## Rattus norvegicus Aar2, Protein AAR2 homolog

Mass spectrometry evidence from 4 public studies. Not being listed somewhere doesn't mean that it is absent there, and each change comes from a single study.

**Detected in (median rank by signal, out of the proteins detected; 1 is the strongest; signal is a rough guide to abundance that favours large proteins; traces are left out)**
- INS-1E cells  #3100 of 10000 (1 study)
- INS-1 cells  #2300 of 5000 (1 study)
- neurointermediate lobe of pituitary  #4600 of 7800 (1 study)
- frontal cortex  #4400 of 6700 (1 study)

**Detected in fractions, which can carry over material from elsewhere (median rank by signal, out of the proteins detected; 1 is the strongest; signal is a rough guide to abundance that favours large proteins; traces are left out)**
- INS-1E cells, cytoplasm  #1700 of 6800 (1 study)

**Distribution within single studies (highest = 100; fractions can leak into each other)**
- fractions of INS-1E cells: cytoplasm 100, whole 41, nucleus 30, membranes 24

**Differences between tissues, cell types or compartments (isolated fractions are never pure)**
- cytoplasm vs total lysate [Rattus norvegicus INS-1E cells]: 1.9-fold higher (n=3)
- membrane fraction vs total lysate [Rattus norvegicus INS-1E cells]: 2.1-fold lower (n=3)